Title: BT_0885 (Putative cation efflux pump) in Bacteroides thetaiotaomicron

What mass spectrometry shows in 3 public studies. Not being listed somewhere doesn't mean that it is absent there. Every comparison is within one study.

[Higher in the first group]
- BT1221 (G6PDH) deletion vs wild type, in whole cells of Bacteroides thetaiotaomicron VPI-5482: 27-fold (n=6)
- rokA (glucokinase) deletion vs wild type, in whole cells of Bacteroides thetaiotaomicron VPI-5482: 26-fold (n=5)
- rokA deletion in ppGpp0 background vs ppGpp0 alone, in whole cells of Bacteroides thetaiotaomicron VPI-5482: 14-fold (n=6)

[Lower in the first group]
- egg-white protein vs glucose as sole carbon source, in Bacteroides thetaiotaomicron VPI-5482 cultures in minimal medium: 1.8-fold (n=3)
- mucin vs glucose as sole carbon source, in Bacteroides thetaiotaomicron VPI-5482 cultures in minimal medium: 1.7-fold (n=3)
- bamH deletion vs wild type, in total membrane fraction of Bacteroides thetaiotaomicron VPI-5482 cultured anaerobically in rich medium: 1.8-fold (n=3)
- ppGpp0 in rokA deletion vs rokA deletion alone, in whole cells of Bacteroides thetaiotaomicron VPI-5482: 1.6-fold (n=5)